PF3D7_1233900 Sentrin-specific protease 1, Plasmodium falciparum

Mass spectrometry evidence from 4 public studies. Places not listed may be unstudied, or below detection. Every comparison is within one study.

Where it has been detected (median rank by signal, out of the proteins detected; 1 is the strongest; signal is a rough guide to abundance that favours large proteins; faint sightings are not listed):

gametocytes	no. 1800 of 4300 (1 study)
cultured cells	no. 2000 of 3800 (2 studies, 1900 to 2000)
asexual blood stage (Plasmodium falciparum with Homo sapiens)	no. 2900 of 5900 (1 study)

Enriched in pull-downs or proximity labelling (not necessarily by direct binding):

rapalog-induced miniTurbo recruitment to PfVAP vs no rapalog, in streptavidin pull-downs from Plasmodium falciparum 3D7 blood-stage parasites expressing 2xFKBP-PfVAP and FRB-miniTurbo: 2.2x (n=3)